**Brain capillary fraction versus whole brain in 7-day-old mice [1-272 of 3538]**

This compares a brain capillary fraction with whole-brain lysate taken from the same single frozen brains of 7-day-old C57BL/6J mice. The capillary fraction was obtained by gentle homogenization, dextran density centrifugation and retention on glass beads. The comparison shows which proteins the isolation enriches, including those of the endothelial cells that form the blood–brain barrier.

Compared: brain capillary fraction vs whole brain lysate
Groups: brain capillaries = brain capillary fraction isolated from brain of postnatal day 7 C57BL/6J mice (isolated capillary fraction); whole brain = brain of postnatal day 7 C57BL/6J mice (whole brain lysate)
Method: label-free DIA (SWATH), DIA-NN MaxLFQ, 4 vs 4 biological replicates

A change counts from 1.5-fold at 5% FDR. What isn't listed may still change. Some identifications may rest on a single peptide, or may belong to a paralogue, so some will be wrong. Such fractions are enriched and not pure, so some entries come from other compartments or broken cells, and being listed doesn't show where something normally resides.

Of 5207 proteins tested, 1727 were higher and 1811 lower in “brain capillaries” than in “whole brain”.

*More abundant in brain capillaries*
gene	fold_change
Col4a1	44x
Col4a2	41x
Fbn1/Fbn2	41x
Lamc1	41x
Lama1	38x
Rnf123	37x
Icam2	36x
Cav1	35x
Hspg2	35x
Ly6c1	35x
Nid1	35x
Slco2a1	34x
Tgm2	33x
Ly75	33x
Lamb2	31x
Nid2	29x
Col4a5	28x
Lamb1	28x
Col6a1	28x
Col6a3	26x
Itm2a	25x
Eln	25x
Vwf	24x
Ca4	24x
Fbln5	24x
Slc2a1	24x
Stra6	24x
Itga1	23x
Ednra	23x
Col1a2	23x
Cldn5	23x
Esyt1	22x
Mfsd2a	22x
Fmod	22x
Myh9	22x
Abcb1a	22x
Col1a1	21x
Slc38a5	21x
Tfrc	21x
Fbn2	21x
Pdgfrb	21x
Col6a2	20x
Ptgis	20x
Emilin1	20x
Tpm2	20x
Icam1	19x
Esam	19x
Bgn	19x
Fn1	18x
Hmgcs2	18x
Slc16a1	17x
Mfap2	17x
Itga4	17x
Fcgrt	17x
Slc38a2	17x
Sypl1	16x
Cyp2d22	16x
Sptbn4	16x
Rbpms	15x
Lama4	15x
Hspa12b	15x
Prkd2	15x
Abcc9	15x
Sin3a	15x
Ppic	15x
Higd1b	15x
Podxl	15x
Pecam1	15x

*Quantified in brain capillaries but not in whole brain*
gene_name	replicates_detected
Saa3	4/4
Slc39a8	4/4
Ppard	4/4
Adgrf5	4/4
Bst2	4/4
Tlcd3a	4/4
Serpinb5	4/4
Ocln	4/4
Selenop	4/4
Gimap1	4/4
Cd40	4/4
Kank2	4/4
Slco1a6	4/4
Kcnj8	4/4
Synm	4/4
St3gal6	4/4
Sigirr	4/4
Reck	4/4
Scarf1	4/4
Prnd	4/4
Ace2	4/4
Dram2	4/4
Rbbp6	4/4
Cmtm3	4/4
Slc40a1	4/4
Abhd2	4/4
Sorbs3	4/4
Syngr2	4/4
Apcdd1	4/4
Egfl8	4/4
Dpep1	4/4
Dsp	4/4
Ttyh2	4/4
Aspn	4/4
Nemp1	4/4
Dpt	4/4
Efemp2	4/4
Arhgap29	4/4
Itprid2	4/4
Plat	4/4
Tm6sf1	4/4
Elovl1	4/4
Thsd1	4/4
Mgat1	4/4
Smarcd2	4/4
Frem1	4/4
Tapbpl	4/4
B4galt1	4/4
Yipf4	4/4
Slco2b1	4/4
Rbm7	4/4
Ifitm3	4/4
Golm1	4/4
Clec10a	4/4
Plvap	4/4
Igtp	4/4
Utp3	4/4
Pkd2	4/4
Fzd6	4/4
Clec14a	4/4
Hira	4/4
Efemp1	4/4
Ecm1	4/4
Tap1	4/4
Tlr3	4/4
Rft1	4/4
Tram2	4/4
Hgsnat	4/4

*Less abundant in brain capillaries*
symbol	fold_change
Gprin1	37x
Gap43	33x
Basp1	32x
E0CYV9	21x
Map1lc3a/Map1lc3b	20x
Pgm2l1	18x
Gabarapl2	18x
Cntn1	18x
Ncam1	17x
Atp6v1g2	17x
Atcay	17x
Gabrb3	17x
L1cam	17x
Gsto1	17x
Acat2	16x
Ly6h	16x
Calb2	16x
Snca/Sncb	16x
Podxl2	16x
Ptprz1	16x
Stum	15x
Calb1/Calb2	15x
Nudt16/Nudt16l1	15x
Stxbp1	14x
Gda	14x
Pfn2	14x
Camk2a/Camk2b/Camk2d/…	14x
Cadm3	14x
Stx1a	13x
Marcksl1	13x
Stmn1/Stmn2	13x
Crym	13x
Gpm6a	13x
Stx1b	13x
Grm5	13x
Tbcb	13x
Negr1	13x
Gmpr	13x
Cadm2	12x
Scrn1	12x
Crmp1/Dpysl3	12x
Syt1/Syt5	12x
Gria1/Gria2	12x
Prrt2	12x
Tubb3	12x
Pcdha2	12x
Stmn2	12x
Prkar2b	12x
Septin3	12x
Camk2b	12x
Amph	12x
Lsamp	12x
Sms	12x
Atp1b1	12x
Grk3/Grk2	12x
Rtn1	12x
Prkar2a/Prkar2b	12x
Igsf10	11x
Iglon5	11x
Eno2	11x
Dpysl5	11x
Ywhaz	11x
Fasn	11x
Cnrip1	11x
Ngef	11x
Dpysl4/Crmp1	11x
Phgdh	11x
Bin2/Bin1/Amph	11x

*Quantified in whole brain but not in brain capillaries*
gene	replicates_detected
Stmn3	4/4
Mvk	4/4
Dmtn	4/4
Diras2	4/4
Phyhip	4/4
Shtn1	4/4
Gad1	4/4
Phactr1	4/4
Grm8/Grm7/Grm4	4/4
Gabbr2	4/4
Icam5	4/4
Tma7	4/4
Nmral1	4/4
Lgi1	4/4
Omg	4/4
Tenm4/Tenm1/Tenm3	4/4
Necab1	4/4
Rap1gap2	4/4
Bles03	4/4
Sv2b	4/4
Rgs17	4/4
Ensa	4/4
Ube2z	4/4
Bola2	4/4
Rab9b	4/4
Cacnb1	4/4
Ak5	4/4
Nudt2	4/4
Ppp1r1a	4/4
Cacnb4/Cacnb1	4/4
GOLGA7B	4/4
Elfn2	4/4
Rgma	4/4
Tmsb4x/Tmsb10	4/4
Kcnma1	4/4
Pcdh10	4/4
Pcyt2	4/4
Cep164	4/4
Mt3	4/4
Lrfn5	4/4
Smyd5	4/4
Glrx	4/4
Kcna3/Kcna2	4/4
Fbxl16	4/4
Grm7	4/4
Sult4a1	4/4
Lhpp	4/4
Plcxd3	4/4
Rem2	4/4
Rasal1	4/4
Scg5	4/4
Csdc2	4/4
Map1lc3b	4/4
Ppp1r14c	4/4
Cnih2	4/4
Wipi2	4/4
Acbd6	4/4
Plxna3	4/4
Psmf1	4/4
Kifbp	4/4
Pmm1	4/4
Faf1	4/4
Lrfn4	4/4
Tiprl	4/4
Cdh4	4/4
Tacc2	4/4
Rnf126	4/4
Cbs	4/4

Proteins of the vascular basement membrane (type IV collagens, laminins, nidogens, perlecan) and endothelial markers such as Icam2, caveolin-1, Ly6c1, Glut1 (Slc2a1), von Willebrand factor and carbonic anhydrase 4 are strongly higher in the capillary fraction, and occludin and Adgrf5 were detected only there. Neuronal proteins such as Gap43, Basp1, Ncam1, L1cam, syntaxin-1A and Gad1 are depleted or not detected. The fraction is crude and also carries pericytes, microglia and nuclei, so histones are generally higher as well.